Escherichia coli hcr, NADH oxidoreductase HCR

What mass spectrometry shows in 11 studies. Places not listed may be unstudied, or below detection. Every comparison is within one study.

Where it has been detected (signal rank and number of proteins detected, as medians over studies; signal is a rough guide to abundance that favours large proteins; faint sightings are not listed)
biofilm | #1300 of 2500 (1 study)
cultured cells | #1200 of 2400 (8 studies, middle half 520 to 1500)
cultured cells (Escherichia coli with Escherichia phage hildybeyeler) | #1600 of 2400 (1 study)

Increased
biofilms of Escherichia coli strain Ec775; TMN vs water control: 2.1× (n=4)

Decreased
Escherichia coli BW25113 cultures; ssrA deletion vs wild type, mid-log in LB: 2.1× (n=3)
Escherichia coli clinical strain B36 cells; human serum vs RPMI medium, 2 h: 15× (n=6)
Escherichia coli clinical strain MS14384 cells; human serum vs RPMI medium, 2 h: 9.8× (n=6)
Escherichia coli clinical strain MS14387 cells; human serum vs RPMI medium, 2 h: 2× (n=6)
Escherichia coli BW25113 cells grown anaerobically in LB with nitrate; 2,2'-dipyridyl (iron chelation) vs no chelator, in tusA deletion: 2.5× (n=3)
Escherichia coli BW25113 cells grown in Mueller Hinton broth, stationary phase; tolC ybjP double deletion vs wild type, stationary phase: 1.6× (n=3)